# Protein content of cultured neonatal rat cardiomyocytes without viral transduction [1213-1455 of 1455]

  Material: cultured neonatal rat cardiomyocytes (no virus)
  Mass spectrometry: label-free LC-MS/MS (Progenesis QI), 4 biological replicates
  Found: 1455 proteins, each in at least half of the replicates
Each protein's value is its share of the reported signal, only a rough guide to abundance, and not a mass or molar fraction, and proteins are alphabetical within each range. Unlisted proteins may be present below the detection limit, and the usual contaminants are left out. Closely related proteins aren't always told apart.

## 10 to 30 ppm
Alanyl-tRNA editing protein Aarsd1 (Aarsd1); Iron-sulfur clusters transporter ABCB7, mitochondrial (Abcb7); Phosphatidylserine lipase ABHD16A (Abhd16a); Protein ABHD18 (Abhd18); Abl interactor 1 (Abi1); Golgi resident protein GCP60 (Acbd3); Protein argonaute-2 (Ago2); A-kinase anchor protein 12 (Akap12).
RAC-beta serine/threonine-protein kinase (Akt2); Apolipoprotein E (Apoe); ADP-ribosylation factor 6 (Arf6); Rho guanine nucleotide exchange factor 1 (Arhgef1); AT-rich interactive domain-containing protein 4B (Arid4b); Armadillo repeat-containing protein 5 (Armc5); Plasma membrane calcium-transporting ATPase 1 (Atp2b1); BRISC and BRCA1-A complex member 2 (Babam2).
Brain acid soluble protein 1 (Basp1); Mitochondrial potassium channel (Ccdc51); CD2-associated protein (Cd2ap); Serine/threonine-protein kinase MRCK beta (Cdc42bpb); Cdc42 effector protein 1 (Cdc42ep1); Cyclin-dependent kinase 1 (Cdk1); Craniofacial development protein 1 (Cfdp1); COP9 signalosome complex subunit 3 (Cops3).
NADPH-dependent 3-demethoxyubiquinone 3-hydroxylase, mitochondrial (Coq7); Coronin-7 (Coro7); Carboxypeptidase Q (Cpq); Cysteine-rich protein 1 (Crip1); Cysteine sulfinic acid decarboxylase (Csad); C-terminal-binding protein 2 (Ctbp2); Cytochrome b5 type B (Cyb5b); D-2-hydroxyglutarate dehydrogenase, mitochondrial (D2hgdh).
Nucleolar RNA helicase 2 (Ddx21); Dehydrogenase/reductase SDR family member 7B (Dhrs7b); Dynamin-1 (Dnm1); Dynamin-3 (Dnm3); Dynein light chain 1, cytoplasmic (Dynll1); Eukaryotic translation initiation factor 1A (Eif1a); Eukaryotic translation initiation factor 3 subunit D (Eif3d); Eukaryotic translation initiation factor 3 subunit I (Eif3i).
Zinc phosphodiesterase ELAC protein 2 (Elac2); Exocyst complex component 8 (Exoc8); FAS-associated factor 2 (Faf2); Protein FAM136A (Fam136a); Protein FAM98A (Fam98a); Fanconi anemia group D2 protein homolog (Fancd2); rRNA 2'-O-methyltransferase fibrillarin (Fbl); F-BAR domain only protein 2 (Fcho2).
Tyrosine-protein kinase Fer (Fer); Fragile X messenger ribonucleoprotein 1 (Fmr1); N-acetylgalactosamine kinase (Galk2); N-acetylgalactosamine-6-sulfatase (Galns); Guanine nucleotide-binding protein subunit alpha-13 (Gna13); Guanine nucleotide-binding protein-like 1 (Gnl1); Golgin subfamily A member 4 (Golga4); Golgi reassembly-stacking protein 2 (Gorasp2).
Progranulin (Grn); Glutathione S-transferase alpha-3 (Gsta3); Glutathione S-transferase Mu 5 (Gstm5); Glutathione S-transferase Mu 7 (Gstm7); Glycogen [starch] synthase, liver (Gys2); Hepatoma-derived growth factor-related protein 3 (Hdgfl3); Hydroxymethylglutaryl-CoA synthase, mitochondrial (Hmgcs2); Inosine-5'-monophosphate dehydrogenase 2 (Impdh2).
Inositol-3-phosphate synthase 1 (Isyna1); Lysosome-associated membrane glycoprotein 2 (Lamp2); Low-density lipoprotein receptor (Ldlr); Alpha-2-macroglobulin receptor-associated protein (Lrpap1); Leucine-rich repeat-containing protein 4B (Lrrc4b); Acyl-protein thioesterase 1 (Lypla1); Complex III assembly factor LYRM7 (Lyrm7); Core histone macro-H2A.1 (Macroh2a1).
Membrane-associated guanylate kinase, WW and PDZ domain-containing protein 1 (Magi1); NADP-dependent malic enzyme (Me1); Large ribosomal subunit protein uL2m (Mrpl2); Small ribosomal subunit protein mS26 (Mrps26); Small ribosomal subunit protein mS31 (Mrps31); Protein LYRIC (Mtdh); Interferon-induced GTP-binding protein Mx2 (Mx2); NAD kinase 2, mitochondrial (Nadk2).
Alpha-soluble NSF attachment protein (Napa); Nuclear cap-binding protein subunit 1 (Ncbp1); Neutral cholesterol ester hydrolase 1 (Nceh1); NADH dehydrogenase [ubiquinone] 1 alpha subcomplex assembly factor 3 (Ndufaf3); Arginine-hydroxylase NDUFAF5, mitochondrial (Ndufaf5); Ephexin-1 (Ngef); Homeobox protein Nkx-6.1 (Nkx6-1); Sterol-4-alpha-carboxylate 3-dehydrogenase, decarboxylating (Nsdhl).
5'-nucleotidase (Nt5e); ADP-ribose pyrophosphatase, mitochondrial (Nudt9); Outer dense fiber protein 2 (Odf2); 5-oxoprolinase (Oplah); RNA polymerase II-associated factor 1 homolog (Paf1); Programmed cell death protein 10 (Pdcd10); [Pyruvate dehydrogenase (acetyl-transferring)] kinase isozyme 4, mitochondrial (Pdk4); Pyridoxal kinase (Pdxk).
Proline-, glutamic acid- and leucine-rich protein 1 (Pelp1); Phosphatidylinositol transfer protein beta isoform (Pitpnb); 1-phosphatidylinositol 4,5-bisphosphate phosphodiesterase delta-1 (Plcd1); cAMP-dependent protein kinase type II-beta regulatory subunit (Prkar2b); Pre-mRNA-processing factor 6 (Prpf6); Exopolyphosphatase PRUNE1 (Prune1); Glycogen phosphorylase, liver form (Pygl); Ester hydrolase C11orf54 homolog (Q5U2Q3).
Glutamine--tRNA ligase (Qars1); Ras-related protein Rab-8A (Rab8a); RNA-binding motif protein, X chromosome (Rbmx); Regulator of microtubule dynamics protein 1 (Rmdn1); E3 ubiquitin-protein ligase RNF114 (Rnf114); mRNA cap guanine-N(7) methyltransferase (Rnmt); Aminopeptidase B (Rnpep); Phosphatidylinositol-3-phosphatase SAC1 (Sacm1l).
SR-related and CTD-associated factor 8 (Scaf8); Lysosome membrane protein 2 (Scarb2); Protein sel-1 homolog 1 (Sel1l); Septin-5 (Septin5); Sphingosine-1-phosphate lyase 1 (Sgpl1); Endophilin-A2 (Sh3gl1); Endophilin-B2 (Sh3glb2); Nucleotide exchange factor SIL1 (Sil1).
Structural maintenance of chromosomes protein 1A (Smc1a); Sepiapterin reductase (Spr); Signal recognition particle receptor subunit beta (Srprb); FACT complex subunit SSRP1 (Ssrp1); Signal transducing adapter molecule 2 (Stam2); Serine/threonine-protein kinase 3 (Stk3); Syntaxin-8 (Stx8); Protein SGT1 homolog (Sugt1).
Small ubiquitin-related modifier 2 (Sumo2); ATP-dependent RNA helicase SUPV3L1, mitochondrial (Supv3l1); Synaptojanin-2-binding protein (Synj2bp); TATA box-binding protein-associated factor, RNA polymerase I, subunit C (Taf1c); FAST kinase domain-containing protein 4 (Tbrg4); Tryptophan 2,3-dioxygenase (Tdo2); Transmembrane protein 120A (Tmem120a); Tumor protein D54 (Tpd52l2).
Trafficking protein particle complex subunit 3 (Trappc3); E3 ubiquitin-protein ligase TRIP12 (Trip12); Thioredoxin reductase 2, mitochondrial (Txnrd2); Ubiquitin conjugation factor E4 A (Ube4a); Ubiquitin-like protein 4A (Ubl4a); Ubinuclein-2 (Ubn2); Ubiquitin-fold modifier 1 (Ufm1); Deubiquitinating protein VCPIP1 (Vcpip1).
Tyrosine--tRNA ligase, mitochondrial (Yars2); Y-box-binding protein 3 (Ybx3).

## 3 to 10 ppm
Peroxisomal acyl-coenzyme A oxidase 3 (Acox3); Fatty acid CoA ligase Acsl3 (Acsl3); Actin, alpha skeletal muscle (Acta1); Proteasomal ubiquitin receptor ADRM1 (Adrm1); Rho guanine nucleotide exchange factor 6 (Arhgef6); ADP-ribosylation factor-like protein 1 (Arl1); Bystin (Bysl); Calcium/calmodulin-dependent protein kinase type II subunit beta (Camk2b); Coiled-coil domain-containing protein 93 (Ccdc93); CDKN2A-interacting protein (Cdkn2aip); Centrosomal protein of 55 kDa (Cep55); Chromodomain-helicase-DNA-binding protein 5 (Chd5); COMM domain-containing protein 5 (Commd5); Coatomer subunit gamma-2 (Copg2); Disabled homolog 2-interacting protein (Dab2ip); H/ACA ribonucleoprotein complex subunit DKC1 (Dkc1); ATP synthase subunit s, mitochondrial (Dmac2l); Dynein light chain 2, cytoplasmic (Dynll2).
Eukaryotic translation initiation factor 3 subunit G (Eif3g); Glutamyl aminopeptidase (Enpep); Mammalian ependymin-related protein 1 (Epdr1); F-box only protein 30 (Fbxo30); Glycerophosphodiester phosphodiesterase 1 (Gde1); Glutamine--fructose-6-phosphate aminotransferase [isomerizing] 1 (Gfpt1); Glutathione S-transferase Mu 1 (Gstm1); Hydroxyacylglutathione hydrolase, mitochondrial (Hagh); Hsp70-binding protein 1 (Hspbp1); Protein Red (Ik); U3 small nucleolar ribonucleoprotein protein IMP4 (Imp4); Isochorismatase domain-containing protein 2 (Isoc2); Importin subunit alpha-5 (Kpna1); Delta(14)-sterol reductase LBR (Lbr); Lipoprotein lipase (Lpl); Microtubule-associated protein 1B (Map1b); DNA replication licensing factor MCM6 (Mcm6); MICAL-like protein 1 (Micall1).
Large ribosomal subunit protein uL16m (Mrpl16); Large ribosomal subunit protein bL17m (Mrpl17); Nicotinate phosphoribosyltransferase (Naprt); Nucleolar protein 58 (Nop58); Neurogenic locus notch homolog protein 2 (Notch2); GTPase NRas (Nras); Neuropilin-1 (Nrp1); Nuclear ubiquitous casein and cyclin-dependent kinase substrate 1 (Nucks1); Nuclear pore complex protein Nup107 (Nup107); Nuclear pore complex protein Nup155 (Nup155); Nuclear pore membrane glycoprotein 210 (Nup210); Nuclear pore complex protein Nup85 (Nup85); 2'-5'-oligoadenylate synthase 1A (Oas1a); Phosphofurin acidic cluster sorting protein 1 (Pacs1); Procollagen C-endopeptidase enhancer 1 (Pcolce); Programmed cell death protein 4 (Pdcd4); Platelet-derived growth factor receptor beta (Pdgfrb); Sister chromatid cohesion protein PDS5 homolog A (Pds5a).
Pleckstrin homology-like domain family B member 1 (Phldb1); Serine/threonine-protein kinase N1 (Pkn1); 1-phosphatidylinositol 4,5-bisphosphate phosphodiesterase beta-4 (Plcb4); Procollagen-lysine,2-oxoglutarate 5-dioxygenase 1 (Plod1); Serine/threonine-protein phosphatase 6 catalytic subunit (Ppp6c); Peripherin (Prph); Protein PRRC2A (Prrc2a); Proteasome subunit beta type-9 (Psmb9); Tyrosine-protein phosphatase non-receptor type 5 (Ptpn5); Ras-related protein Rab-12 (Rab12); Ras-related protein Rab-6A (Rab6a); E3 ubiquitin-protein ligase BRE1B (Rnf40); Monocarboxylate transporter 4 (Slc16a3); STE20-like serine/threonine-protein kinase (Slk); Sorting nexin-5 (Snx5); SRC kinase signaling inhibitor 1 (Srcin1); Serine/arginine-rich splicing factor 2 (Srsf2); Signal transducer and activator of transcription 5B (Stat5b).
Syntaxin-binding protein 1 (Stxbp1); Small ubiquitin-related modifier 3 (Sumo3); THO complex subunit 6 homolog (Thoc6); Thymidylate synthase (Tyms); Ubiquitin-conjugating enzyme E2 D2 (Ube2d2); Ubiquitin-conjugating enzyme E2 D3 (Ube2d3); Xaa-Pro aminopeptidase 3 (Xpnpep3); Zinc finger protein 37 (Zfp37); Zinc finger RNA-binding protein (Zfr).

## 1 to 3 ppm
DNA (cytosine-5)-methyltransferase 1 (Dnmt1); Lon protease homolog 2, peroxisomal (Lonp2); Malonyl-CoA decarboxylase, mitochondrial (Mlycd); 5'-nucleotidase domain-containing protein 2 (Nt5dc2); Focal adhesion kinase 1 (Ptk2); SH3 and multiple ankyrin repeat domains protein 2 (Shank2); Serine/threonine-protein kinase TAO3 (Taok3); Threonine--tRNA ligase, mitochondrial (Tars2); TBC1 domain family member 2A (Tbc1d2); Trimeric intracellular cation channel type A (Tmem38a).
Vascular cell adhesion protein 1 (Vcam1); Vitamin K epoxide reductase complex subunit 1-like protein 1 (Vkorc1l1); Very low-density lipoprotein receptor (Vldlr).

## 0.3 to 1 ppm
Kinesin-like protein KIF15 (Kif15).

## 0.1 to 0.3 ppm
Serine/threonine-protein kinase 10 (Stk10); Tubulin alpha-8 chain (Tuba8).